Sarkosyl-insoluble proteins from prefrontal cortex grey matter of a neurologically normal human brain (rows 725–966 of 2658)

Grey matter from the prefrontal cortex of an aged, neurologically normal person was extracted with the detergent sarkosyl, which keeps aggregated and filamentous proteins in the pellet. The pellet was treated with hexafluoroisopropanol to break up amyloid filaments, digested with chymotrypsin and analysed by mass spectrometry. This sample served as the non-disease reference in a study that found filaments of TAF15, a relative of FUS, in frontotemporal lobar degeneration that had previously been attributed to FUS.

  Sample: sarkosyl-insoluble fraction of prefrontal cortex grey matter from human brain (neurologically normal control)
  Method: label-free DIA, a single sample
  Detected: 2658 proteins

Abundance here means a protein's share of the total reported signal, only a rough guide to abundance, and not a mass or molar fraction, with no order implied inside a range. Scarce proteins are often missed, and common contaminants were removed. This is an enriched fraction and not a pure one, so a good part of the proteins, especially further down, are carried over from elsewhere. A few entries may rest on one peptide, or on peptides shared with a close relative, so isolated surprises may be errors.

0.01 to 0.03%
gene,accession,protein name,annotated in
ABCF3,Q9NUQ8,ATP-binding cassette sub-family F member 3,
ABHD14B,Q96IU4,Putative protein-lysine deacylase ABHD14B,cytoplasm and nucleus
ACAT1,P24752,"Acetyl-CoA acetyltransferase, mitochondrial",mitochondrion
ACBD3,Q9H3P7,Golgi resident protein GCP60,Golgi and mitochondrion
ACSF2,Q96CM8,"Medium-chain acyl-CoA ligase ACSF2, mitochondrial",mitochondrion
ACTBL2,Q562R1,Beta-actin-like protein 2,cytoplasm and cytoskeleton
ACTL6B,O94805,Actin-like protein 6B,nucleus
ACTR1B,P42025,Beta-centractin,cytoplasm and cytoskeleton
ADAR,P55265,Double-stranded RNA-specific adenosine deaminase,cytoplasm and nucleus
ADD2,P35612,Beta-adducin,cytoplasm and cytoskeleton
AIP,O00170,AH receptor-interacting protein,cytoplasm
ALDH4A1,P30038,"Delta-1-pyrroline-5-carboxylate dehydrogenase, mitochondrial",mitochondrion
ALDOA,P04075,Fructose-bisphosphate aldolase A,cytoplasm and myofibril
AMACR,Q9UHK6,Alpha-methylacyl-CoA racemase,peroxisome and mitochondrion
AP2A2,O94973,AP-2 complex subunit alpha-2,cell membrane and membrane
AP3D1,O14617,AP-3 complex subunit delta-1,cytoplasm and Golgi
APBA2,Q99767,Amyloid-beta A4 precursor protein-binding family A member 2,
APBB1,O00213,Amyloid beta precursor protein binding family B member 1,cell membrane and cytoplasm
APPL1,Q9UKG1,DCC-interacting protein 13-alpha,early endosome membrane and nucleus
ARCN1,P48444,Coatomer subunit delta,cytoplasm and Golgi
ARHGAP39,Q9C0H5,Rho GTPase-activating protein 39,nucleus
ARPIN,Q7Z6K5,Arpin,cell projection and lamellipodium
ASS1,P00966,Argininosuccinate synthase,cytoplasm and cytosol
ATAT1,Q5SQI0,Alpha-tubulin N-acetyltransferase 1,cytoplasm and membrane
ATG2B,Q96BY7,Autophagy-related protein 2 homolog B,preautophagosomal structure membrane and lipid droplet
ATIC,P31939,Bifunctional purine biosynthesis protein ATIC,cytoplasm and cytosol
ATP1A1,P05023,Sodium/potassium-transporting ATPase subunit alpha-1,cell membrane and basolateral cell membrane
ATP6V1C1,P21283,V-type proton ATPase subunit C 1,cytoplasmic vesicle and secretory vesicle
ATP6V1H,Q9UI12,V-type proton ATPase subunit H,cytoplasmic vesicle and clathrin-coated vesicle membrane
AVL9,Q8NBF6,Late secretory pathway protein AVL9 homolog,recycling endosome and membrane
BCR,P11274,Breakpoint cluster region protein,postsynaptic density and cell projection
CACYBP,Q9HB71,Calcyclin-binding protein,nucleus and cytoplasm
CALM1/CALM2/CALM3,P0DP23,Calmodulin-1,cytoplasm and cytoskeleton
CAMK4,Q16566,Calcium/calmodulin-dependent protein kinase type IV,cytoplasm and nucleus
CAV1,Q03135,Caveolin-1,Golgi and cell membrane
CAVIN1,Q6NZI2,Caveolae-associated protein 1,membrane and caveola
CELF5,Q8N6W0,CUGBP Elav-like family member 5,nucleus and cytoplasm
CFAP57,Q96MR6,Cilia- and flagella-associated protein 57,cytoplasm and cytoskeleton
CFL2,Q9Y281,Cofilin-2,nucleus and cytoplasm
CHN2,P52757,Beta-chimaerin,membrane
CIAO1,O76071,Probable cytosolic iron-sulfur protein assembly protein CIAO1,cytoplasm
CILK1,Q9UPZ9,Serine/threonine-protein kinase ICK,nucleus and cytoplasm
CMPK1,P30085,UMP-CMP kinase,nucleus and cytoplasm
COPE,O14579,Coatomer subunit epsilon,cytoplasm and Golgi
COQ10B,Q9H8M1,"Coenzyme Q-binding protein COQ10 homolog B, mitochondrial",mitochondrion
CPNE6,O95741,Copine-6,cytoplasm and cell membrane
CPT2,P23786,"Carnitine O-palmitoyltransferase 2, mitochondrial",mitochondrion
CRBN,Q96SW2,Protein cereblon,cytoplasm and nucleus
CRYM,Q14894,Ketimine reductase mu-crystallin,cytoplasm
CSE1L,P55060,Exportin-2,cytoplasm and nucleus
CTNNB1,P35222,Catenin beta-1,cytoplasm and nucleus
CTNND1,O60716,Catenin delta-1,cell junction and adherens junction
DCAF11,Q8TEB1,DDB1- and CUL4-associated factor 11,
DCTN2,Q13561,Dynactin subunit 2,cytoplasm and cytoskeleton
DDX46,Q7L014,Probable ATP-dependent RNA helicase DDX46,nucleus and cajal body
DECR2,Q9NUI1,"Peroxisomal 2,4-dienoyl-CoA reductase [(3E)-enoyl-CoA-producing]",peroxisome
DET1,Q7L5Y6,DET1 homolog,nucleus
DIP2A,Q14689,Disco-interacting protein 2 homolog A,cell membrane and mitochondrion
DLST,P36957,"Dihydrolipoyllysine-residue succinyltransferase component of 2-oxoglutarate dehydrogenase complex, mitochondrial",mitochondrion and nucleus
DYNC1H1,Q14204,Cytoplasmic dynein 1 heavy chain 1,cytoplasm and cytoskeleton
EARS2,Q5JPH6,"Nondiscriminating glutamyl-tRNA synthetase EARS2, mitochondrial",mitochondrion
EEF1G,P26641,Elongation factor 1-gamma,
EEF2,P13639,Elongation factor 2,cytoplasm and nucleus
ELAVL2,Q12926,ELAV-like protein 2,
ELFN2,Q5R3F8,Protein phosphatase 1 regulatory subunit 29,membrane
EPB41L4B,Q9H329,Band 4.1-like protein 4B,cytoplasm and cell junction
EPHB6,O15197,Ephrin type-B receptor 6,membrane and secreted
EPPK1,P58107,Epiplakin,cytoplasm and cytoskeleton
ESYT1,Q9BSJ8,Extended synaptotagmin-1,endoplasmic reticulum and cell membrane
EVI5L,Q96CN4,EVI5-like protein,
FAHD2A,Q96GK7,"Oxaloacetate tautomerase FAHD2A, mitochondrial",mitochondrion
FAM168A,Q92567,Protein FAM168A,
FAM171A1,Q5VUB5,Protein FAM171A1,cell membrane
FAM171B,Q6P995,Protein FAM171B,cytoplasmic granule and membrane
FARS2,O95363,"Phenylalanine--tRNA ligase, mitochondrial",mitochondrion
FASTKD5,Q7L8L6,"FAST kinase domain-containing protein 5, mitochondrial",mitochondrion
FBXO41,Q8TF61,F-box only protein 41,
FDXR,P22570,"NADPH:adrenodoxin oxidoreductase, mitochondrial",mitochondrion
FSD1,Q9BTV5,Fibronectin type III and SPRY domain-containing protein 1,cytoplasm and cytoskeleton
GABRG2,P18507,Gamma-aminobutyric acid receptor subunit gamma-2,postsynaptic cell membrane and cell membrane
GAS7,O60861,Growth arrest-specific protein 7,cytoplasm
GBE1,Q04446,"1,4-alpha-glucan-branching enzyme",
GDAP1,Q8TB36,Ganglioside-induced differentiation-associated protein 1,mitochondrion and cytoplasm
GNA13,Q14344,Guanine nucleotide-binding protein subunit alpha-13,cell membrane and melanosome
GNAI2,P04899,Guanine nucleotide-binding protein G(i) subunit alpha-2,cytoplasm and cytoskeleton
GNPAT,O15228,Dihydroxyacetone phosphate acyltransferase,peroxisome
GORASP2,Q9H8Y8,Golgi reassembly-stacking protein 2,Golgi and endoplasmic reticulum
GPM6B,Q13491,Neuronal membrane glycoprotein M6-b,cell membrane
GRIK5,Q16478,"Glutamate receptor ionotropic, kainate 5",cell membrane and postsynaptic cell membrane
GRIN1,Q05586,"Glutamate receptor ionotropic, NMDA 1",cell membrane and postsynaptic cell membrane
GRIP1,Q9Y3R0,Glutamate receptor-interacting protein 1,cytoplasmic vesicle and perikaryon
GRK4,P32298,G protein-coupled receptor kinase 4,cytoplasm and cell cortex
GRSF1,Q12849,G-rich sequence factor 1,mitochondrion and cytoplasm
GSE1,Q14687,Genetic suppressor element 1,
GTPBP6,O43824,Putative GTP-binding protein 6,
HACD3,Q9P035,Very-long-chain (3R)-3-hydroxyacyl-CoA dehydratase 3,endoplasmic reticulum
HARS2,P49590,"Histidine--tRNA ligase, mitochondrial",mitochondrion
HBB,P68871,Hemoglobin subunit beta,
HECW2,Q9P2P5,E3 ubiquitin-protein ligase HECW2,cytoplasm and cytoskeleton
HIBCH,Q6NVY1,"3-hydroxyisobutyryl-CoA hydrolase, mitochondrial",mitochondrion
HOMER1,Q86YM7,Homer protein homolog 1,cytoplasm and postsynaptic density
HSDL2,Q6YN16,Hydroxysteroid dehydrogenase-like protein 2,peroxisome and mitochondrion
HSPA2,P54652,Heat shock-related 70 kDa protein 2,cytoplasm and cytoskeleton
HSPA4L,O95757,Heat shock 70 kDa protein 4L,cytoplasm and nucleus
HSPB1,P04792,Heat shock protein beta-1,cytoplasm and nucleus
IGHG1/IGHG4,P01857,Immunoglobulin heavy constant gamma 1,secreted and cell membrane
KARS1,Q15046,Lysine--tRNA ligase,cytoplasm and cytosol
KIAA1549L,Q6ZVL6,UPF0606 protein KIAA1549L,membrane
KIF1A,Q12756,Kinesin-like protein KIF1A,cytoplasm and cytoskeleton
KIF21A,Q7Z4S6,Kinesin-like protein KIF21A,cytoplasm and cytoskeleton
KSR2,Q6VAB6,Kinase suppressor of Ras 2,cytoplasm and membrane
LDHD,Q86WU2,"Probable D-lactate dehydrogenase, mitochondrial",mitochondrion
LGALS7,P47929,Galectin-7,cytoplasm and nucleus
LGALS9,O00182,Galectin-9,cytoplasm and nucleus
LGI3,Q8N145,Leucine-rich repeat LGI family member 3,secreted and cytoplasmic vesicle
LRFN3,Q9BTN0,Leucine-rich repeat and fibronectin type-III domain-containing protein 3,cell membrane and cell projection
LRRC7,Q96NW7,Leucine-rich repeat-containing protein 7,cytoplasm and postsynaptic density
LYPLAL1,Q5VWZ2,Lysophospholipase-like protein 1,cytoplasm and cytosol
MACROD1,Q9BQ69,ADP-ribose glycohydrolase MACROD1,nucleus
MAP1LC3B2/MAP1LC3B,A6NCE7,Microtubule-associated protein 1 light chain 3 beta 2,cytoplasmic vesicle and autophagosome membrane
MAP2K1,Q02750,Dual specificity mitogen-activated protein kinase kinase 1,cytoplasm and cytoskeleton
MAP2K4,P45985,Dual specificity mitogen-activated protein kinase kinase 4,cytoplasm and nucleus
MAPT,P10636,Microtubule-associated protein tau,cytoplasm and cytosol
MARK2,Q7KZI7,Serine/threonine-protein kinase MARK2,cell membrane and cytoplasm
MAST1,Q9Y2H9,Microtubule-associated serine/threonine-protein kinase 1,cell membrane and cytoplasm
MBNL1,Q9NR56,Muscleblind-like protein 1,nucleus and cytoplasm
MBNL2,Q5VZF2,Muscleblind-like protein 2,nucleus and cytoplasm
MRPL12,P52815,Large ribosomal subunit protein bL12m,mitochondrion
MTRES1,Q9P0P8,Mitochondrial transcription rescue factor 1,mitochondrion
MYO5A,Q9Y4I1,Unconventional myosin-Va,
NAPB,Q9H115,Beta-soluble NSF attachment protein,membrane
NCAM1,P13591,Neural cell adhesion molecule 1,cell membrane and secreted
NDFIP1,Q9BT67,NEDD4 family-interacting protein 1,endosome membrane and Golgi
NDUFA13,Q9P0J0,NADH dehydrogenase [ubiquinone] 1 alpha subcomplex subunit 13,mitochondrion and nucleus
NDUFA3,O95167,NADH dehydrogenase [ubiquinone] 1 alpha subcomplex subunit 3,mitochondrion
NDUFAF3,Q9BU61,NADH dehydrogenase [ubiquinone] 1 alpha subcomplex assembly factor 3,nucleus and mitochondrion
NDUFB10,O96000,NADH dehydrogenase [ubiquinone] 1 beta subcomplex subunit 10,mitochondrion
NPTN,Q9Y639,Neuroplastin,cell membrane and postsynaptic density
NSFL1C,Q9UNZ2,NSFL1 cofactor p47,nucleus and Golgi
OXNAD1,Q96HP4,Oxidoreductase NAD-binding domain-containing protein 1,
PACS1,Q6VY07,Phosphofurin acidic cluster sorting protein 1,Golgi
PADI2,Q9Y2J8,Protein-arginine deiminase type-2,cytoplasm
PARP1,P09874,Poly [ADP-ribose] polymerase 1,chromosome and nucleus
PARP4,Q9UKK3,Protein mono-ADP-ribosyltransferase PARP4,cytoplasm and nucleus
PCK2,Q16822,"Phosphoenolpyruvate carboxykinase [GTP], mitochondrial",mitochondrion
PDE4D,Q08499,"3',5'-cyclic-AMP phosphodiesterase 4D",apical cell membrane and cytoplasm
PELO,Q9BRX2,Protein pelota homolog,cytoplasm
PHF24,Q9UPV7,PHD finger protein 24,
PICK1,Q9NRD5,PRKCA-binding protein,cytoplasm and perinuclear region
PLA2G6,O60733,85/88 kDa calcium-independent phospholipase A2,cytoplasm and cell membrane
PLCB1,Q9NQ66,"1-phosphatidylinositol 4,5-bisphosphate phosphodiesterase beta-1",nucleus and cytoplasm
PLCD3,Q8N3E9,"1-phosphatidylinositol 4,5-bisphosphate phosphodiesterase delta-3",membrane and cytoplasm
PLEKHB1,Q9UF11,Pleckstrin homology domain-containing family B member 1,membrane and cytoplasm
PPP1CB,P62140,Serine/threonine-protein phosphatase PP1-beta catalytic subunit,cytoplasm and nucleus
PPP2R5D,Q14738,Serine/threonine-protein phosphatase 2A 56 kDa regulatory subunit delta isoform,cytoplasm and nucleus
PRKDC,P78527,DNA-dependent protein kinase catalytic subunit,nucleus and nucleolus
PRPF19,Q9UMS4,Pre-mRNA-processing factor 19,nucleus and nucleoplasm
PSMA4/PSMA6,P25789,Proteasome subunit alpha type-4,cytoplasm and nucleus
PUF60,Q9UHX1,Poly(U)-binding-splicing factor PUF60,nucleus
QDPR,P09417,Dihydropteridine reductase,
RAB11A/RAB11B,P62491,Ras-related protein Rab-11A,cell membrane and endosome membrane
RAB1A,P62820,Ras-related protein Rab-1A,Golgi and endoplasmic reticulum
RAB21,Q9UL25,Ras-related protein Rab-21,endoplasmic reticulum and Golgi
RAB24,Q969Q5,Ras-related protein Rab-24,cytoplasm and cytosol
RAB33B,Q9H082,Ras-related protein Rab-33B,Golgi and preautophagosomal structure membrane
RACK1,P63244,Small ribosomal subunit protein RACK1,cell membrane and cytoplasm
RAD23A,P54725,UV excision repair protein RAD23 homolog A,nucleus
RAE1,P78406,mRNA export factor RAE1,cytoplasm and nucleus
RALA,P11233,Ras-related protein Ral-A,cell membrane and cleavage furrow
RAP1GAP,P47736,Rap1 GTPase-activating protein 1,Golgi
RASGRF2,O14827,Ras-specific guanine nucleotide-releasing factor 2,cytoplasm and cell membrane
RDH11,Q8TC12,Retinol dehydrogenase 11,endoplasmic reticulum
RFTN1,Q14699,Raftlin,cell membrane and cytoplasm
RIOX1,Q9H6W3,Ribosomal oxygenase 1,nucleus and nucleolus
RPA3,P35244,Replication protein A 14 kDa subunit,nucleus
RPL12,P30050,Large ribosomal subunit protein uL11,cytoplasm
RPL26,P61254,Large ribosomal subunit protein uL24,cytoplasm
RPL28,P46779,Large ribosomal subunit protein eL28,cytoplasm
RPL32,P62910,Large ribosomal subunit protein eL32,cytoplasm
RPL34,P49207,Large ribosomal subunit protein eL34,cytoplasm and cytosol
RPL35,P42766,Large ribosomal subunit protein uL29,cytoplasm
RPL36A/RPL36AL,P83881,Large ribosomal subunit protein eL42,cytoplasm
RPP40,O75818,Ribonuclease P protein subunit p40,nucleus and nucleolus
RPS15,P62841,Small ribosomal subunit protein uS19,cytoplasm
RPS23,P62266,Small ribosomal subunit protein uS12,cytoplasm and cytosol
RPS24,P62847,Small ribosomal subunit protein eS24,cytoplasm and nucleus
RPS6KA2,Q15349,Ribosomal protein S6 kinase alpha-2,nucleus and cytoplasm
RPS8,P62241,Small ribosomal subunit protein eS8,cytoplasm and membrane
RPTOR,Q8N122,Regulatory-associated protein of mTOR,lysosome and cytoplasm
RRAS2,P62070,Ras-related protein R-Ras2,cell membrane and Golgi
SDCBP,O00560,Syntenin-1,cell junction and focal adhesion
SEC16A,O15027,Protein transport protein Sec16A,endoplasmic reticulum and Golgi
SELENBP1,Q13228,Methanethiol oxidase,nucleus and cytoplasm
SEMA6C,Q9H3T2,Semaphorin-6C,cell membrane
SEPTIN2,Q15019,Septin-2,cytoplasm and cytoskeleton
SEPTIN6,Q14141,Septin-6,cytoplasm and cytoskeleton
SFXN1,Q9H9B4,Sideroflexin-1,mitochondrion
SGIP1,Q9BQI5,SH3-containing GRB2-like protein 3-interacting protein 1,membrane and clathrin-coated pit
SH2D5,Q6ZV89,SH2 domain-containing protein 5,postsynaptic density
SH3BP4,Q9P0V3,SH3 domain-binding protein 4,membrane and clathrin-coated pit
SHANK2,Q9UPX8,SH3 and multiple ankyrin repeat domains protein 2,apical cell membrane and cytoplasm
SIRT2,Q8IXJ6,NAD-dependent protein deacetylase sirtuin-2,nucleus and cytoplasm
SIRT3,Q9NTG7,"NAD-dependent protein deacetylase sirtuin-3, mitochondrial",mitochondrion
SKIC8,Q9GZS3,Superkiller complex protein 8,nucleus and cytoplasm
SNRPD3,P62318,Small nuclear ribonucleoprotein Sm D3,cytoplasm and cytosol
SPTBN1,Q01082,"Spectrin beta chain, non-erythrocytic 1",cytoplasm and cytoskeleton
SRRT,Q9BXP5,Serrate RNA effector molecule homolog,nucleus and nucleoplasm
SRSF10,O75494,Serine/arginine-rich splicing factor 10,nucleus and cytoplasm
SSR4,P51571,Translocon-associated protein subunit delta,endoplasmic reticulum
STAT3,P40763,Signal transducer and activator of transcription 3,cytoplasm and nucleus
STAT5B,P51692,Signal transducer and activator of transcription 5B,cytoplasm and nucleus
STK32C,Q86UX6,Serine/threonine-protein kinase 32C,
STK38L,Q9Y2H1,Serine/threonine-protein kinase 38-like,cytoplasm and cytoskeleton
STOM,P27105,Stomatin,cell membrane and cytoplasm
SUCLG2,Q96I99,"Succinate--CoA ligase [GDP-forming] subunit beta, mitochondrial",mitochondrion
SV2A,Q7L0J3,Synaptic vesicle glycoprotein 2A,presynapse and cytoplasmic vesicle
SYT1,P21579,Synaptotagmin-1,cytoplasmic vesicle and secretory vesicle membrane
SYT7,O43581,Synaptotagmin-7,cell membrane and presynaptic cell membrane
TBC1D10B,Q4KMP7,TBC1 domain family member 10B,cytoplasm and cell membrane
TBC1D17,Q9HA65,TBC1 domain family member 17,cytoplasmic vesicle and autophagosome
TBRG4,Q969Z0,FAST kinase domain-containing protein 4,mitochondrion
TCP1,P17987,T-complex protein 1 subunit alpha,cytoplasm and cytosol
TECPR1,Q7Z6L1,Tectonin beta-propeller repeat-containing protein 1,cytoplasmic vesicle and autophagosome membrane
TGM2,P21980,Protein-glutamine gamma-glutamyltransferase 2,cytoplasm and cytosol
TLE4,Q04727,Transducin-like enhancer protein 4,nucleus
TLN2,Q9Y4G6,Talin-2,cytoplasm and cell junction
TPI1,P60174,Triosephosphate isomerase,cytoplasm
TRIM28,Q13263,Transcription intermediary factor 1-beta,nucleus
TRIO,O75962,Triple functional domain protein,cytoplasm and cell projection
TXNRD1,Q16881,"Thioredoxin reductase 1, cytoplasmic",cytoplasm and nucleus
U2AF2,P26368,Splicing factor U2AF 65 kDa subunit,nucleus
UBE2V1,Q13404,Ubiquitin-conjugating enzyme E2 variant 1,nucleus
UBE2V2,Q15819,Ubiquitin-conjugating enzyme E2 variant 2,
UNG,P13051,Uracil-DNA glycosylase,mitochondrion and nucleus
VAV3,Q9UKW4,Guanine nucleotide exchange factor VAV3,
VCPIP1,Q96JH7,Deubiquitinating protein VCPIP1,nucleus and cytoplasm
VIM,P08670,Vimentin,cytoplasm and cytoskeleton
VPS35,Q96QK1,Vacuolar protein sorting-associated protein 35,cytoplasm and membrane
VWA8,A3KMH1,von Willebrand factor A domain-containing protein 8,mitochondrion and peroxisome
WDR7,Q9Y4E6,WD repeat-containing protein 7,
YES1,P07947,Tyrosine-protein kinase Yes,cell membrane and cytoplasm
ZFC3H1,O60293,Zinc finger C3H1 domain-containing protein,nucleus